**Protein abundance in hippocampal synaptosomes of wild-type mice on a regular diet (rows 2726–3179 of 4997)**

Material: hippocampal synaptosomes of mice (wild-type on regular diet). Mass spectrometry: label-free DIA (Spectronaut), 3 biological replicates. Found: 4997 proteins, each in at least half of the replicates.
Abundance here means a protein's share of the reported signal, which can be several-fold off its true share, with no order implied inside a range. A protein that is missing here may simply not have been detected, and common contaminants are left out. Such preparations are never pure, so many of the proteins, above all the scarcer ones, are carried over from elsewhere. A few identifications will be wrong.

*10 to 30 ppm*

| gene | accession | annotated in |
| --- | --- | --- |
| Aatk | Q80YE4 | membrane and cytoplasm |
| Abce1 | P61222 | cytoplasm and mitochondrion |
| Abcf3 | Q8K268 |  |
| Abcg1 | Q64343 | endoplasmic reticulum and Golgi |
| Abhd11 | Q8K4F5 | mitochondrion |
| Abhd17c | Q8VCV1 | recycling endosome membrane and cell projection |
| Abhd4 | Q8VD66 |  |
| Acan | Q61282 | secreted and extracellular space |
| Acbd5 | Q5XG73 | peroxisome |
| Acot2 | Q9QYR9 | mitochondrion |
| Acp2 | P24638 | lysosome |
| Acsl5 | Q8JZR0 | mitochondrion and endoplasmic reticulum |
| Acss2 | Q9QXG4 | cytoplasm and cytosol |
| Adam10 | O35598 | cell membrane and Golgi |
| Adgrg1 | Q8K209 | cell membrane and secreted |
| Adi1 | Q99JT9 | cytoplasm and nucleus |
| Adprh | P54923 |  |
| Afg1l | Q3V384 | mitochondrion |
| Ago2 | Q8CJG0 | cytoplasm and p-body |
| Agpat4 | Q8K4X7 | endoplasmic reticulum |
| Ajap1 | A2ALI5 | basolateral cell membrane and apical cell membrane |
| Akap10 | O88845 | mitochondrion and membrane |
| Akr1b8 | P45377 | cytoplasm |
| Akt1s1 | Q9D1F4 | cytoplasm and cytosol |
| Alad | P10518 | cytoplasm and cytosol |
| Antkmt | Q501J2 | mitochondrion |
| Anxa3 | O35639 |  |
| Apeh | Q8R146 | cytoplasm |
| Aplp2 | Q06335 | cell membrane and nucleus |
| Apod | P51910 | secreted |
| Apool | Q78IK4 | mitochondrion |
| Araf | P04627 |  |
| Arcn1 | Q5XJY5 | cytoplasm and Golgi |
| Arfgap3 | Q9D8S3 | cytoplasm and Golgi |
| Arfgef2 | A2A5R2 | cytoplasm and membrane |
| Arhgap5 | P97393 | cytoplasm and cell membrane |
| Arhgdib | Q61599 | cytoplasm and cytosol |
| Arl2 | Q9D0J4 | mitochondrion and cytoplasm |
| Arl6ip1 | Q9JKW0 | endomembrane system and endoplasmic reticulum |
| Armt1 | A6H630 |  |
| Arpin | Q9D0A3 | cell projection and lamellipodium |
| Arrb2 | Q91YI4 | cytoplasm and nucleus |
| Asap2 | Q7SIG6 | cytoplasm and Golgi |
| Asphd1 | Q2TA57 | membrane |
| Atg16l1 | Q8C0J2 | cytoplasm and preautophagosomal structure membrane |
| Atg2b | Q80XK6 | preautophagosomal structure membrane and lipid droplet |
| Atp13a1 | Q9EPE9 | endoplasmic reticulum |
| Atp6ap1 | Q9R1Q9 | endoplasmic reticulum and cytoplasmic vesicle |
| Atrn | Q9WU60 | cell membrane |
| Atxn2l | Q7TQH0 | membrane and cytoplasm |
| B3gat3 | P58158 | Golgi |
| B4gat1 | Q8BWP8 | Golgi |
| Babam1 | Q3UI43 | cytoplasm and nucleus |
| Bag5 | Q8CI32 |  |
| Bcar1 | Q61140 | cell junction and focal adhesion |
| Bcl2l2 | P70345 | mitochondrion |
| Borcs7 | Q9CRC6 | lysosome |
| Brcc3 | P46737 | nucleus and cytoplasm |
| Bsdc1 | Q80Y55 |  |
| C1qa | P98086 | secreted and cell surface |
| C1ql3 | Q9ESN4 | secreted |
| C2cd5 | Q7TPS5 | cytoplasmic vesicle membrane and cytoplasm |
| Ca10 | P61215 |  |
| Cab39 | Q06138 | cytoplasm |
| Cacna1c | Q01815 | cell membrane and sarcolemma |
| Cad | B2RQC6 | cytoplasm and nucleus |
| Camk1 | Q91YS8 | cytoplasm and nucleus |
| Camk2n2 | Q78WH7 | nucleus and cytoplasm |
| Carm1 | Q9WVG6 | nucleus and cytoplasm |
| Cbl | P22682 | cytoplasm and cell membrane |
| Ccdc124 | Q9D8X2 | cytoplasm and cytoskeleton |
| Ccdc22 | Q9JIG7 | endosome and cytoplasm |
| Ccdc6 | D3YZP9 | cytoplasm and cytoskeleton |
| Ccdc88a | Q5SNZ0 | cell membrane and cytoplasm |
| Ccdc93 | Q7TQK5 | early endosome |
| Cd34 | Q64314 | membrane |
| Cd99l2 | Q8BIF0 | cell membrane and cell junction |
| Celf4 | Q7TSY6 | nucleus and cytoplasm |
| Celsr2 | Q9R0M0 | cell membrane |
| Chchd4 | Q8VEA4 | mitochondrion |
| Chkb | O55229 |  |
| Chm | Q9QXG2 | cytoplasm and cytosol |
| Chrm1 | P12657 | cell membrane and postsynaptic cell membrane |
| Chrm4 | P32211 | cell membrane and postsynaptic cell membrane |
| Chst2 | Q80WV3 | Golgi |
| Ciao1 | Q99KN2 | cytoplasm |
| Clcn3 | P51791 | cytoplasmic vesicle and secretory vesicle membrane |
| Clmn | Q8C5W0 | membrane and cytoplasm |
| Cmbl | Q8R1G2 | cytoplasm and cytosol |
| Cmc2 | Q8K199 | mitochondrion |
| Cmtm5 | Q9D6G9 | membrane |
| Cnn3 | Q9DAW9 |  |
| Cnr1 | P47746 | cell membrane and mitochondrion |
| Cntn6 | Q9JMB8 | cell membrane |
| Cntnap5a | Q0V8T9 | membrane |
| Coasy | Q9DBL7 | cytoplasm and mitochondrion |
| Commd10 | Q8JZY2 | cytoplasm and nucleus |
| Commd7 | Q8BG94 | cytoplasmic vesicle |
| Commd8 | Q9CZG3 | cytoplasm and nucleus |
| Copz1 | P61924 | cytoplasm and Golgi |
| Coq7 | P97478 | mitochondrion |
| Coro6 | Q920M5 |  |
| Coro7 | Q9D2V7 | Golgi and cytoplasmic vesicle |
| Cox15 | Q8BJ03 | mitochondrion |
| Cox17 | P56394 | mitochondrion and cytoplasm |
| Cox7a2l | Q61387 | mitochondrion |
| Cpd | O89001 | cell membrane |
| Cpne2 | P59108 | cytoplasm and nucleus |
| Cpt1c | Q8BGD5 | synapse and cell projection |
| Cr1l | Q64735 | membrane |
| Crbn | Q8C7D2 | cytoplasm and nucleus |
| Cryzl1 | Q921W4 | early endosome |
| Csdc2 | Q91YQ3 | nucleus and cytoplasm |
| Csnk1g1 | Q8BTH8 | cytoplasm |
| Ctps1 | P70698 | cytoplasm and cytosol |
| Cx3cl1 | O35188 | cell membrane and secreted |
| Cyp4x1 | Q6A152 | endoplasmic reticulum and microsome membrane |
| Cyth3 | O08967 | cytoplasm and cytosol |
| Daam2 | Q80U19 |  |
| Dact3 | Q0PHV7 |  |
| Dcakd | Q8BHC4 |  |
| Dcc | P70211 | membrane |
| Dctn5 | Q9QZB9 | cytoplasm and cytoskeleton |
| Ddx19a | Q61655 | cytoplasm and nucleus |
| Dglucy | Q8BH86 | mitochondrion |
| Dhx30 | Q99PU8 | cytoplasm and mitochondrion |
| Dip2a | Q8BWT5 | cell membrane and mitochondrion |
| Dkk3 | Q9QUN9 | secreted |
| Dnajb11 | Q99KV1 | endoplasmic reticulum |
| Doc2a | Q7TNF0 | cytoplasmic vesicle and secretory vesicle |
| Dock7 | Q8R1A4 | cell projection and axon |
| Efl1 | Q8C0D5 |  |
| Egfr | Q01279 | cell membrane and endoplasmic reticulum |
| Ehbp1 | Q69ZW3 | cytoplasm and membrane |
| Eif1 | P48024 | cytoplasm |
| Eif2a | Q8BJW6 |  |
| Eif2b5 | Q8CHW4 | cytoplasm and cytosol |
| Eif2s3x | Q9Z0N1 | cytoplasm and cytosol |
| Eif3b | Q8JZQ9 | cytoplasm and stress granule |
| Eif6 | O55135 | cytoplasm and nucleus |
| Elac1 | Q8VEB6 | cytoplasm and cytosol |
| Elavl1 | P70372 | cytoplasm and nucleus |
| Elp5 | Q99L85 | nucleus and cytoplasm |
| Epha7 | Q61772 | cell membrane |
| Ephb2 | P54763 | cell membrane and cell projection |
| Eps15 | P42567 | cytoplasm and cell membrane |
| Eps8 | Q08509 | cytoplasm and cell cortex |
| Eri3 | Q8C460 |  |
| Ermp1 | Q3UVK0 | endoplasmic reticulum |
| Ero1a | Q8R180 | endoplasmic reticulum and Golgi |
| Evl | P70429 | cytoplasm and cytoskeleton |
| Ewsr1 | Q61545 | nucleus and cytoplasm |
| Exoc6 | Q8R313 | cytoplasm and perinuclear region |
| Fam114a2 | Q8VE88 |  |
| Fam91a1 | Q3UVG3 | Golgi and cytoplasmic vesicle |
| Fermt2 | Q8CIB5 | cytoplasm and cell cortex |
| Fermt3 | Q8K1B8 | cell projection and podosome |
| Flad1 | Q8R123 | cytoplasm |
| Folh1 | O35409 | cell membrane |
| Fsd1l | Q8BYN5 |  |
| Fundc2 | Q9D6K8 | mitochondrion and nucleus |
| Fxn | O35943 | mitochondrion and cytoplasm |
| Gab1 | Q9QYY0 |  |
| Gabra5 | Q8BHJ7 | postsynaptic cell membrane and cell membrane |
| Gadd45gip1 | Q9CR59 | mitochondrion and nucleus |
| Galnt2 | Q6PB93 | Golgi and secreted |
| Gba2 | Q69ZF3 | endoplasmic reticulum and Golgi |
| Gcat | O88986 | mitochondrion and nucleus |
| Gid8 | Q9D7M1 | cytoplasm and nucleus |
| Gldc | Q91W43 | mitochondrion |
| Gprasp1 | Q5U4C1 | cytoplasm |
| Grid1 | Q61627 | postsynaptic cell membrane |
| Grik3 | B1AS29 | cell membrane and postsynaptic cell membrane |
| Gsg1l | D3Z7H4 | cell membrane and synapse |
| Gys1 | Q9Z1E4 |  |
| Hars2 | Q99KK9 | mitochondrion |
| Hdlbp | Q8VDJ3 | cytoplasm and nucleus |
| Hnrnph1 | O35737 | nucleus and nucleoplasm |
| Hnrnpm | Q9D0E1 | nucleus |
| Hnrnpu | Q8VEK3 | nucleus and chromosome |
| Hook3 | Q8BUK6 | cytoplasm and cytoskeleton |
| Hrh1 | P70174 | cell membrane |
| Hsdl2 | Q2TPA8 | peroxisome and mitochondrion |
| Huwe1 | Q7TMY8 | cytoplasm and nucleus |
| Iba57 | Q8CAK1 | mitochondrion |
| Ica1 | P97411 | cytoplasm and cytosol |
| Igbp1 | Q61249 | cytoplasm |
| Ilk | O55222 | cell junction and focal adhesion |
| Ipo5 | Q8BKC5 | cytoplasm and nucleus |
| Itch | Q8C863 | cell membrane and cytoplasm |
| Itgb1 | P09055 | cell membrane and cell projection |
| Itsn2 | Q9Z0R6 | cytoplasm |
| Jakmip1 | Q8BVL9 | cytoplasm and cytoskeleton |
| Jph3 | Q9ET77 | cell membrane and endoplasmic reticulum |
| Jpt1 | P97825 | nucleus and cytoplasm |
| Jup | Q02257 | cell junction and adherens junction |
| Kars1 | Q99MN1 | cytoplasm and cytosol |
| Kcna4 | Q61423 | cell membrane and cell projection |
| Kcnc2 | Q14B80 | cell membrane and membrane |
| Kcnip2 | Q9JJ69 | cell membrane |
| Kcnj11 | Q61743 | membrane |
| Kctd8 | Q50H33 | presynaptic cell membrane and postsynaptic cell membrane |
| Kif3a | P28741 | cytoplasm and cytoskeleton |
| Kif3c | O35066 | cytoplasm and cytoskeleton |
| Kif5a | P33175 | cytoplasm and perinuclear region |
| Kifap3 | P70188 |  |
| Kifbp | Q6ZPU9 | cytoplasm and cytoskeleton |
| Kit | P05532 | cell membrane and cytoplasm |
| Kpna1 | Q60960 | cytoplasm and nucleus |
| Lamp2 | P17047 | lysosome and endosome membrane |
| Lamtor2 | Q9JHS3 | late endosome membrane and lysosome |
| Lamtor3 | O88653 | late endosome membrane |
| Lamtor5 | Q9D1L9 | lysosome and cytoplasm |
| Lcp1 | Q61233 | cytoplasm and cytoskeleton |
| Lmbrd2 | Q8C561 | cell membrane |
| Lmtk2 | Q3TYD6 | membrane |
| Lpcat1 | Q3TFD2 | endoplasmic reticulum and Golgi |
| Lpgat1 | Q91YX5 | endoplasmic reticulum |
| Lrfn4 | Q80XU8 | membrane |
| Lrpap1 | P55302 | rough endoplasmic reticulum lumen and endoplasmic reticulum |
| Lrrc4 | Q99PH1 | membrane and postsynaptic cell membrane |
| Lrrc49 | Q91YK0 | cytoplasm and cytoskeleton |
| Lrrc8b | Q5DU41 | cell membrane and endoplasmic reticulum |
| Lrrc8c | Q8R502 | cell membrane and endoplasmic reticulum |
| Lrrk2 | Q5S006 | cytoplasmic vesicle and perikaryon |
| Lsm12 | Q9D0R8 | cytoplasm |
| Lyrm7 | Q9DA03 | mitochondrion |
| Lztfl1 | Q9JHQ5 | cytoplasm |
| Man2c1 | Q91W89 | cytoplasm |
| Map7d2 | A2AG50 | cytoplasm and cytoskeleton |
| Mapk8 | Q91Y86 | cytoplasm and nucleus |
| Marcksl1 | P28667 | cytoplasm and cytoskeleton |
| Mast1 | Q9R1L5 | cell membrane and cytoplasm |
| Mbnl2 | Q8C181 | nucleus and cytoplasm |
| Mboat7 | Q8CHK3 | endoplasmic reticulum |
| Mcee | Q9D1I5 | mitochondrion |
| Mcrip1 | Q3UGS4 | nucleus and cytoplasm |
| Mfsd4a | Q6PDC8 | membrane |
| Mindy1 | Q76LS9 |  |
| Mon2 | Q80TL7 | early endosome membrane |
| Mpc2 | Q9D023 | mitochondrion |
| Mri1 | Q9CQT1 | cytoplasm and nucleus |
| Mrpl1 | Q99N96 | mitochondrion |
| Mrpl15 | Q9CPR5 | mitochondrion |
| Mrpl40 | Q9Z2Q5 | mitochondrion |
| Mrpl49 | Q9CQ40 | mitochondrion |
| Mrpl50 | Q8VDT9 | mitochondrion |
| Mrpl58 | Q8R035 | mitochondrion |
| Mrps16 | Q9CPX7 | mitochondrion |
| Mrps21 | P58059 | mitochondrion |
| Mrps22 | Q9CXW2 | mitochondrion |
| Mrps26 | Q80ZS3 | mitochondrion |
| Mrps28 | Q9CY16 | mitochondrion |
| Mrps34 | Q9JIK9 | mitochondrion |
| Mtco1 | P00397 | mitochondrion |
| Mtif2 | Q91YJ5 | mitochondrion |
| Mydgf | Q9CPT4 | secreted and endoplasmic reticulum |
| Naa35 | Q6PHQ8 | cytoplasm |
| Naca | P70670 | cytoplasm and nucleus |
| Nampt | Q99KQ4 | nucleus and cytoplasm |
| Nans | Q99J77 | cytoplasm |
| Nat14 | Q8BVG8 | membrane |
| Nat8l | Q3UGX3 | cytoplasm and microsome membrane |
| Ncoa7 | Q6DFV7 | nucleus |
| Nell2 | Q61220 | secreted |
| Nenf | Q9CQ45 | secreted and extracellular space |
| Neto2 | Q8BNJ6 | cell membrane |
| Nf2 | P46662 | cell membrane and cell projection |
| Nhsl2 | B1AXH1 |  |
| Nmt1 | O70310 | cytoplasm and cytosol |
| Nrxn2 | E9Q7X7 | presynaptic cell membrane |
| Nsg2 | P47759 | membrane and Golgi |
| Ntng1 | Q8R4G0 | cell membrane |
| Nudt16 | Q6P3D0 | nucleus and nucleolus |
| Nyap1 | Q6PFX7 |  |
| Ophn1 | Q99J31 | postsynapse and presynapse |
| Ostf1 | Q62422 | cytoplasm |
| Oxa1l | Q8BGA9 | mitochondrion |
| Oxsm | Q9D404 | mitochondrion |
| P33monox | Q9DBN4 | cytoplasm |
| Pacsin3 | Q99JB8 | cytoplasm and cell membrane |
| Pak5 | Q8C015 | mitochondrion and cytoplasm |
| Pank4 | Q80YV4 | cytoplasm |
| Paqr9 | Q6TCG2 | cell membrane |
| Parva | Q9EPC1 | cell junction and focal adhesion |
| Pcdh19 | Q80TF3 | cell membrane |
| Pcp4l1 | Q6W8Q3 |  |
| Pdxdc1 | Q99K01 |  |
| Pdyn | O35417 | secreted |
| Pef1 | Q8BFY6 | cytoplasm and endoplasmic reticulum |
| Penk | P22005 | cytoplasmic vesicle and secretory vesicle |
| Pex5 | O09012 | cytoplasm and cytosol |
| Pfkfb2 | P70265 |  |
| Pgam2 | O70250 |  |
| Pgm2 | Q7TSV4 | cytoplasm and cytosol |
| Pgm3 | Q9CYR6 |  |
| Phkb | Q7TSH2 | cell membrane |
| Pi4k2a | Q2TBE6 | Golgi and membrane raft |
| Pih1d1 | Q9CQJ2 | nucleus |
| Plcl1 | Q3USB7 | cytoplasm |
| Plscr3 | Q9JIZ9 | mitochondrion and nucleus |
| Podxl2 | Q8CAE9 | membrane |
| Pon2 | Q62086 | membrane |
| Ppil1 | Q9D0W5 | nucleus |
| Ppip5k1 | A2ARP1 | cytoplasm and cytosol |
| Ppm1b | P36993 | cytoplasm and cytosol |
| Ppp1r12c | Q3UMT1 | cytoplasm and cytoskeleton |
| Ppp1r14b | Q62084 | cytoplasm |
| Ppp1r14c | Q8R4S0 | endomembrane system |
| Ppp2r2d | Q925E7 | cytoplasm |
| Prkaa2 | Q8BRK8 | cytoplasm and nucleus |
| Prkag2 | Q91WG5 |  |
| Prkci | Q62074 | cytoplasm and membrane |
| Prodh | Q9WU79 | mitochondrion |
| Prom1 | O54990 | apical cell membrane and cell projection |
| Prpsap1 | Q9D0M1 |  |
| Prrc2a | Q7TSC1 | cytoplasm and nucleus |
| Ptpn4 | Q9WU22 | cell membrane and cytoplasm |
| Ptprn | Q60673 | membrane and cytoplasmic vesicle |
| Ptprt | Q99M80 | membrane |
| Qki | Q9QYS9 | cytoplasm and nucleus |
| Rab3ip | Q68EF0 | cytoplasm and nucleus |
| Rabep2 | Q91WG2 | cytoplasm and early endosome |
| Rad23a | P54726 | nucleus |
| Ralgapa1 | Q6GYP7 | cytoplasm and nucleus |
| Rasa3 | Q60790 |  |
| Rasgrf1 | P27671 |  |
| Rbck1 | Q9WUB0 |  |
| Rbp1 | Q00915 | cytoplasm and lipid droplet |
| Reps1 | O54916 | membrane and clathrin-coated pit |
| Reps2 | Q80XA6 | cytoplasm |
| Retreg3 | Q9CQV4 | endoplasmic reticulum |
| Rilpl1 | Q9JJC6 | cytoplasm and cytosol |
| Rims4 | P60191 | synapse |
| Ripor1 | Q68FE6 | cytoplasm and Golgi |
| Rnf14 | Q9JI90 | cytoplasm and nucleus |
| Rnf34 | Q99KR6 | cell membrane and endomembrane system |
| Rpl28 | P41105 | cytoplasm |
| Rpl30 | P62889 | cytoplasm |
| Rpn2 | Q9DBG6 | endoplasmic reticulum |
| Rps17 | P63276 | cytoplasm and nucleus |
| Rps24 | P62849 | cytoplasm and nucleus |
| Rsu1 | Q01730 |  |
| Rtn4r | Q99PI8 | cell membrane and membrane raft |
| Rundc3a | O08576 |  |
| Scfd2 | Q8BTY8 |  |
| Scrg1 | O88745 | secreted |
| Scrib | Q80U72 | cell membrane and cell junction |
| Scrn3 | Q3TMH2 |  |
| Scyl1 | Q9EQC5 | cytoplasm and cytoskeleton |
| Sdf4 | Q61112 | Golgi |
| Sdhaf2 | Q8C6I2 | mitochondrion |
| Sdhaf4 | Q8BTE0 | mitochondrion |
| Sdhc | Q9CZB0 | mitochondrion |
| Sdr39u1 | Q5M8N4 |  |
| Selenoo | Q9DBC0 | mitochondrion |
| Sema7a | Q9QUR8 | cell membrane |
| Serac1 | Q3U213 | mitochondrion and endoplasmic reticulum |
| Sestd1 | Q80UK0 |  |
| Sez6l | Q6P1D5 | cell membrane and endoplasmic reticulum |
| Sh3pxd2a | O89032 | cytoplasm and cell projection |
| Shc3 | Q61120 |  |
| Slc20a1 | Q61609 | cell membrane |
| Slc44a1 | Q6X893 | cell membrane and mitochondrion |
| Slc4a7 | Q8BTY2 | basolateral cell membrane and apical cell membrane |
| Slc6a7 | Q6PGE7 | synaptic cell membrane |
| Slc7a11 | Q9WTR6 | cell membrane and cell projection |
| Slitrk1 | Q810C1 | membrane and secreted |
| Slmap | Q3URD3 | cell membrane and sarcolemma |
| Smcr8 | Q3UMB5 | cytoplasm and nucleus |
| Smim8 | Q9CQQ0 | membrane |
| Sms | P97355 |  |
| Sncg | Q9Z0F7 | cytoplasm and perinuclear region |
| Sntb2 | Q61235 | membrane and cytoplasmic vesicle |
| Snx15 | Q91WE1 | cytoplasm and membrane |
| Snx16 | Q8C080 | early endosome membrane and late endosome membrane |
| Sorl1 | O88307 | Golgi and endosome membrane |
| Spast | Q9QYY8 | membrane and endoplasmic reticulum |
| Spata2 | Q8K004 | cytoplasm and nucleus |
| Sphk2 | Q9JIA7 | lysosome and cytoplasm |
| Spock1 | Q62288 | secreted and extracellular space |
| Spryd4 | Q91WK1 |  |
| Sqstm1 | Q64337 | cytoplasmic vesicle and autophagosome |
| Ssr4 | Q62186 | endoplasmic reticulum |
| Stim1 | P70302 | cell membrane and endoplasmic reticulum |
| Stim2 | P83093 | endoplasmic reticulum |
| Stk11 | Q9WTK7 | nucleus and cytoplasm |
| Stx5 | Q8K1E0 | endoplasmic reticulum and Golgi |
| Surf1 | P09925 | mitochondrion |
| Susd2 | Q9DBX3 | cell membrane |
| Synrg | Q5SV85 | cytoplasm and cytosol |
| Tafa2 | Q7TPG7 | cytoplasm and nucleus |
| Tamm41 | Q3TUH1 | mitochondrion |
| Tapt1 | Q4VBD2 | cytoplasm and cytoskeleton |
| Tbc1d15 | Q9CXF4 | cytoplasm |
| Tenm3 | Q9WTS6 | cell membrane and cell projection |
| Tfb1m | Q8JZM0 | mitochondrion |
| Tfcp2 | Q9ERA0 | nucleus |
| Thsd7a | Q69ZU6 | cell membrane and cell projection |
| Tk2 | Q9R088 | mitochondrion |
| Tmcc3 | Q8R310 | endoplasmic reticulum |
| Tmeff2 | Q9QYM9 | membrane |
| Tmem120a | Q8C1E7 | cell membrane and nucleus |
| Tmem132a | Q922P8 | Golgi and endoplasmic reticulum |
| Tmem222 | Q8BVA2 | membrane and cell projection |
| Tmem263 | Q9DAM7 | membrane |
| Tmem33 | Q9CR67 | endoplasmic reticulum and melanosome |
| Tomm34 | Q9CYG7 | cytoplasm and mitochondrion |
| Tomm40l | Q9CZR3 | mitochondrion |
| Tor1a | Q9ER39 | endoplasmic reticulum and nucleus |
| Tpd52l1 | O54818 |  |
| Tph2 | Q8CGV2 |  |
| Tpp1 | O89023 | lysosome and melanosome |
| Trappc11 | B2RXC1 | Golgi |
| Trhde | Q8K093 | membrane |
| Triqk | B2B9E1 | endoplasmic reticulum |
| Trp53i11 | Q4QQM4 | membrane |
| Tsc22d4 | Q9EQN3 | nucleus and cytoplasm |
| Tstd3 | Q9D0B5 |  |
| Ttbk1 | Q6PCN3 | cytoplasm |
| Ttc39c | Q8VE09 |  |
| Ttc9 | Q3V038 |  |
| Ttll12 | Q3UDE2 | cytoplasm and midbody |
| Tubgcp2 | Q921G8 | cytoplasm and cytoskeleton |
| Txndc12 | Q9CQU0 | endoplasmic reticulum |
| Txndc9 | Q9CQ79 | cytoplasm and nucleus |
| Tyro3 | P55144 | cell membrane |
| Uap1l1 | Q3TW96 |  |
| Uba5 | Q8VE47 | cytoplasm and nucleus |
| Ubap2l | Q80X50 | nucleus and chromosome |
| Ube2g2 | P60605 | endoplasmic reticulum and lipid droplet |
| Ube2r2 | Q6ZWZ2 |  |
| Ubl3 | Q9Z2M6 | cell membrane |
| Ubtd2 | Q6PGH0 | cytoplasm |
| Uros | P51163 | cytoplasm and cytosol |
| Usp4 | P35123 | cytoplasm and nucleus |
| Usp8 | Q80U87 | cytoplasm and nucleus |
| Uvrag | Q8K245 | late endosome and lysosome |
| Vamp4 | O70480 | Golgi |
| Vim | P20152 | cytoplasm and cytoskeleton |
| Vps18 | Q8R307 | late endosome membrane and lysosome |
| Vps33b | P59016 | late endosome membrane and lysosome |
| Vps37c | Q8R105 | late endosome membrane |
| Vps41 | Q5KU39 | endosome membrane and late endosome membrane |
| Vps4b | P46467 | late endosome membrane |
| Vps9d1 | Q8C190 |  |
| Wdr20 | Q9D5R2 | cytoplasm and nucleus |
| Wdr45 | Q91VM3 | preautophagosomal structure and cytoplasm |
| Wwox | Q91WL8 | cytoplasm and nucleus |
| Xpnpep3 | B7ZMP1 | mitochondrion and cytoplasm |
| Xrn1 | P97789 | cytoplasm |
| Zdhhc17 | Q80TN5 | Golgi and cytoplasmic vesicle membrane |
| Zfyve19 | Q9DAZ9 | cytoplasm and cytoskeleton |
| Znf365 | Q8BG89 | cytoplasm and cytoskeleton |